Mus musculus Cadps Calcium-dependent secretion activator 1

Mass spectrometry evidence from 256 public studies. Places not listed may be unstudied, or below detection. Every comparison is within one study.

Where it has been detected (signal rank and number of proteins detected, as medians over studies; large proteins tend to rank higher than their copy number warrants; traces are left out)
medial prefrontal cortex — no. 97 of 2400 (1 study)
midbrain — no. 140 of 5100 (1 study)
ventral tegmental area — no. 120 of 3200 (1 study)
prefrontal cortex — no. 170 of 5600 (4 studies, 110 to 340)
cultured hippocampal neurons — no. 160 of 4400 (1 study)
thalamus — no. 170 of 5200 (2 studies, 92 to 250)
cerebral cortex — no. 190 of 4400 (16 studies, middle half 130 to 400)
mixed forebrain culture — no. 170 of 3300 (1 study)
hippocampus — no. 230 of 4100 (46 studies, middle half 120 to 360)
brain — no. 270 of 4400 (46 studies, middle half 160 to 430)
hippocampal neurons — no. 380 of 7300 (2 studies, 300 to 460)
hippocampal slice culture — no. 190 of 1800 (1 study)
cortico-hippocampal neurons — no. 290 of 3800 (1 study)
striatum — no. 320 of 4700 (11 studies, middle half 210 to 440)
neural retina — no. 370 of 6200 (2 studies, 180 to 570)
cortex — no. 260 of 2500 (5 studies, 40 to 760)
forebrain — no. 360 of 4700 (2 studies, 250 to 480)
retina — no. 290 of 3100 (15 studies, middle half 140 to 480)
brainstem — no. 390 of 5000 (2 studies, 330 to 440)
motor cortex — no. 250 of 2100 (1 study)
corpus callosum — no. 420 of 5100 (2 studies, 200 to 640)
spinal cord — no. 340 of 3300 (6 studies, 160 to 530)
nucleus accumbens — no. 280 of 1700 (4 studies, 200 to 490)
medial forebrain bundle — no. 260 of 1500 (1 study)
calvaria — no. 460 of 4600 (1 study)
frontal cortex — no. 450 of 4200 (3 studies, 430 to 460)
primary neurons — no. 710 of 9200 (1 study)
ventral mesencephalon — no. 290 of 1500 (1 study)
caudate putamen — no. 290 of 1500 (1 study)
hippocampal CA pyramidal cell layer — no. 480 of 3800 (1 study)
hypothalamus — no. 470 of 3600 (8 studies, middle half 360 to 560)
cerebellum — no. 480 of 3500 (12 studies, middle half 400 to 550)
pancreatic islets — no. 600 of 5500 (7 studies, 340 to 1200)
dentate gyrus — no. 530 of 3800 (2 studies, 470 to 600)
cortical neurons — no. 720 of 4900 (9 studies, middle half 650 to 1100)
Purkinje cells — no. 540 of 2600 (1 study)
cortical neurons (Mus musculus with West Nile virus) — no. 800 of 4800 (1 study)
MIN6 cells — no. 950 of 5600 (2 studies, 940 to 960)
olfactory bulb — no. 770 of 3600 (3 studies, 410 to 920)
dentate gyrus granule cell layer — no. 820 of 3700 (1 study)
dorsal root ganglion — no. 1200 of 7900 (3 studies, 320 to 1200)
cardiomyocytes — no. 460 of 910 (1 study)
embryo head — no. 1300 of 7400 (1 study)
circle of Willis — no. 1100 of 4000 (1 study)
tendon — no. 870 of 2300 (1 study)
neocortex — no. 1400 of 5100 (1 study)
forebrain excitatory neurons — no. 1300 of 4700 (1 study)
inhibitory forebrain neurons — no. 1300 of 3800 (1 study)
sciatic nerve — no. 1700 of 6400 (5 studies, 1400 to 2300)
embryonic cerebral cortex — no. 1800 of 6200 (2 studies, 1500 to 2100)
cortical cultures (Mus musculus with Human alphaherpesvirus 1) — no. 1600 of 4100 (1 study)
cortical cultures — no. 1800 of 4200 (1 study)
lung tumor — no. 1900 of 4400 (1 study)
cerebral microvessels — no. 1400 of 2300 (1 study)
neural progenitor cells — no. 1600 of 2400 (1 study)
astrocytes — no. 2600 of 6200 (1 study)
microglia — no. 3600 of 7400 (3 studies, 1800 to 4900)
spinal cord stem cell cultures — no. 3000 of 4900 (1 study)
heart — no. 3000 of 4800 (1 study)
hippocampal graft (Homo sapiens with Mus musculus) — no. 3800 of 7600 (1 study)
spinal cord neural stem cells — no. 3200 of 5400 (1 study)
cultured microglia — no. 3800 of 7000 (1 study)
stomach — no. 4300 of 7100 (1 study)
testis — no. 4400 of 7200 (1 study)
large intestine — no. 4400 of 7300 (1 study)
brain endothelial cells — no. 4500 of 7200 (1 study)
spleen — no. 5600 of 8300 (1 study)

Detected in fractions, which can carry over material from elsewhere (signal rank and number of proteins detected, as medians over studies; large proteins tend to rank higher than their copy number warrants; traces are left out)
hippocampus, FACS-sorted mossy fiber synaptosomes — no. 41 of 2400 (1 study)
brain, synaptic vesicles — no. 75 of 3100 (1 study)
brain, synaptoneurosomes — no. 93 of 4300 (1 study)
cerebral cortex, synaptoneurosomes — no. 160 of 5500 (2 studies, 60 to 250)
striatum, synaptosomes — no. 200 of 7800 (1 study)
hippocampus, cytosol — no. 260 of 7800 (1 study)
striatum synaptosomes, synaptosomes — no. 170 of 2500 (1 study)
cerebellar neurons, axons — no. 120 of 1100 (1 study)
brain, synaptosomes — no. 180 of 1800 (1 study)
cerebral cortex, synaptosomes — no. 330 of 6400 (2 studies, 270 to 400)
brain, membranes — no. 270 of 3900 (3 studies, 190 to 800)
cerebral cortex, cytosol — no. 410 of 8200 (1 study)
synaptosomes — no. 250 of 2300 (2 studies, 210 to 290)
striatum, synaptic mitochondria — no. 170 of 1000 (1 study)
brain, mitochondria — no. 310 of 2700 (2 studies, 290 to 330)
hippocampus, P2 membrane fraction — no. 320 of 2900 (1 study)
striatum, crude synaptosomes — no. 170 of 830 (1 study)
hippocampus, synaptosomes — no. 420 of 3900 (6 studies, 190 to 870)
hippocampus, soluble fraction — no. 280 of 1500 (1 study)
TKE2 cells, extracellular vesicles — no. 260 of 1200 (1 study)
brain, extracellular vesicles — no. 420 of 2900 (2 studies, 270 to 580)
inferior colliculus, synaptosome-enriched P2 fraction — no. 580 of 4700 (1 study)
spinal cord, insoluble fraction — no. 530 of 3800 (1 study)
retina, membranes — no. 450 of 2600 (2 studies, 91 to 810)
forebrain, integral membranes — no. 430 of 1900 (1 study)
frontal cortex, synaptosomes — no. 520 of 2800 (1 study)
cortical neurons, axons — no. 330 of 1100 (1 study)
striatum, synaptic membranes — no. 590 of 2700 (2 studies, 440 to 750)
cortical neurons, membranes — no. 550 of 1900 (1 study)
brain and spinal cord, myelin — no. 1000 of 4400 (1 study)

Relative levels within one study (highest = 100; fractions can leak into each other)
brain 100, kidney 12, liver 11
brain 100, liver 13, kidney 11
brain 100, spleen 6, stomach 4, large intestine 4, down to lung 3
dorsal spinal cord 100, dorsal root ganglion 33, sciatic nerve 30, paw skin 5
fractions of neural stem cells: cytosol 100, whole 84, nucleus 27

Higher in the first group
4 weeks vs 1 week of age, in brain of C57BL/6J mice: 2.3× (n=9)
IMT vs vehicle, both on a chow diet, in liver tissue of adult male C57BL/6N mice on a chow diet: 1.6× (n=3)
IMT vs vehicle, both on a high-fat diet, in liver tissue of adult male C57BL/6N mice on a high-fat diet: 1.6× (n=3)
high-fat diet vs chow diet, both vehicle-treated, in liver tissue of adult male C57BL/6N mice on a high-fat diet vs liver tissue of adult male C57BL/6N mice on a chow diet: 1.7× (n=3)

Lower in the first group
amyloid plaques of APPPS1-21 mice vs regions of non-transgenic littermates, in laser-microdissected brain tissue regions of mice: 2.4× (n=6)
beta-cell Vps41 knockout vs floxed control, in pancreatic islets of female mice: 2× (n=3)
spared nerve injury vs sham surgery, 14 days after, in sciatic nerve of 4-week-old male mice: 1.6× (n=6)
glutamatergic neuron-specific Fbxo7 knockout vs wild type, in synaptic membrane fraction from striatum of mice: 1.6× (n=3)

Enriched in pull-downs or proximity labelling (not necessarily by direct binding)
Advillin-Cre TurboID vs Cre-negative control, both given biotin water, in streptavidin pull-downs from L3-L5 dorsal root ganglia of adult mice fed biotin water: 7× (n=8)
Advillin-Cre TurboID vs Cre-negative control, both given biotin water, in streptavidin pull-downs from plantar paw skin of adult mice fed biotin water: quantified only in TurboID peripheral terminals (n=9)
wild-type Cplx4 peptide pull-down vs SNARE-binding-deficient mutant Cplx4 peptide pull-down, in Cplx4 peptide affinity purifications from detergent extracts of adult mouse retina: 2.6× (n=6, technical repeats)
APEX2 labeling vs APEX2-negative control, in streptavidin pull-downs from striatum of adult mice with APEX2 expressed in dopaminergic neurons: 9.3× (n=4)
inceptor antibody IP vs isotype control IP, in anti-inceptor immunoprecipitates from testis of adult wild-type mice vs anti-IgG isotype control immunoprecipitates from testis of adult wild-type mice: 5.4× (n=6)

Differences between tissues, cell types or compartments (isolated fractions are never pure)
brain capillary fraction vs whole brain lysate, in Mus musculus: 4.3× lower (n=4)
isolated brain endothelial cells vs full brain tissue, in Mus musculus: 460× lower (n=4)
dentate gyrus granule cells vs CA pyramidal cells, in Mus musculus: 1.6× lower (n=2)
dorsal spinal cord vs dorsal root ganglia, in Mus musculus: 3.1× higher (n=6)
kidney vs brain, in Mus musculus: 8.4× lower (n=2)
kidney vs brain, in Mus musculus: 9× lower (n=2)
liver vs brain, in Mus musculus: 8.8× lower (n=2)
liver vs brain, in Mus musculus: 8× lower (n=2)
nucleus vs whole cell input, in mouse neural stem cells: 3.1× lower (n=4)
nucleus vs cytosol, in mouse neural stem cells: 3.6× lower (n=4)

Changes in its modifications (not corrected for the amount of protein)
S259 phosphorylation (Q80TJ1): acetylcholine (30 min) vs untreated, in isolated pancreatic islets of mice: 3.3× higher (n=3)
S89 phosphorylation (K4DI76): high KCl (56 mM, 5 min) vs low KCl (5.6 mM, 5 min), in cultured hippocampal neurons from mouse embryos (DIV21): 3× lower (n=4)
S89+S96 phosphorylation (Q80TJ1): TrkC D240A;D242A knock-in vs wild type, in cortex of 4-6 week-old mice: 1.6× higher (n=4)
S93 phosphorylation (K4DI76): high KCl (56 mM, 5 min) vs low KCl (5.6 mM, 5 min), in cultured hippocampal neurons from mouse embryos (DIV21): 2.6× lower (n=4)
S96 phosphorylation (K4DI76): high KCl (56 mM, 5 min) vs low KCl (5.6 mM, 5 min), in cultured hippocampal neurons from mouse embryos (DIV21): 1.8× lower (n=4)